## Lactitol

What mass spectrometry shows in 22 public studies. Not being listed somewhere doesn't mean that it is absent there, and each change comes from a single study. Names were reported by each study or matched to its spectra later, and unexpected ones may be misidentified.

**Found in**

• liver (Mus musculus) — 5 studies
• heart (Mus musculus) — 2 studies
• blood serum (Mus musculus) — 2 studies
• inflorescence (Arabidopsis thaliana) — 1 study
• leaf (Arabidopsis thaliana) — 1 study
• root (Arabidopsis thaliana) — 1 study
• blood serum (Bos indicus) — 1 study
• blood plasma (Bos taurus) — 1 study
• uterine fluid (Bos taurus) — 1 study
• jejunum lumen (Homo sapiens) — 1 study
• blood plasma (Homo sapiens) — 1 study
• liver (Homo sapiens) — 1 study
• saliva (Homo sapiens) — 1 study
• urine (Homo sapiens) — 1 study
• HEK293T cells (Homo sapiens) — 1 study
• juvenile (Metacarcinus magister) — 1 study
• kidney (Mus musculus) — 1 study
• lung (Mus musculus) — 1 study
• bone marrow-derived macrophages (Mus musculus) — 1 study
• cecal contents (Mus musculus with Bacteroides thetaiotaomicron with Clostridium sporogenes with Escherichia coli) — 1 study
• cecal contents (Mus musculus with Bacteroides thetaiotaomicron with Clostridium sporogenes with Escherichia coli with Clostridioides difficile) — 1 study
• hippocampus (Mus musculus) — 1 study
• hypothalamus (Mus musculus) — 1 study
• medulla (Mus musculus) — 1 study
• midbrain (Mus musculus) — 1 study
• olfactory bulb (Mus musculus) — 1 study
• pons (Mus musculus) — 1 study
• thalamus (Mus musculus) — 1 study
• basal ganglia (Mus musculus) — 1 study
• heart ventricle (Mus musculus) — 1 study
• skeletal muscle (Mus musculus) — 1 study
• subcutaneous adipose tissue (Mus musculus) — 1 study
• cecal contents (Mus musculus) — 1 study
• cecal contents (Mus musculus with Eggerthella lenta) — 1 study
• large intestine contents (Mus musculus) — 1 study
• large intestine contents (Mus musculus with Eggerthella lenta) — 1 study
• small intestine contents (Mus musculus) — 1 study
• small intestine contents (Mus musculus with Eggerthella lenta) — 1 study
• cultured cells (microbial community) — 1 study

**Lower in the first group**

• serum of adult male mice; 24 h fasted vs fed, both saline-treated: 2.8-fold (n=4)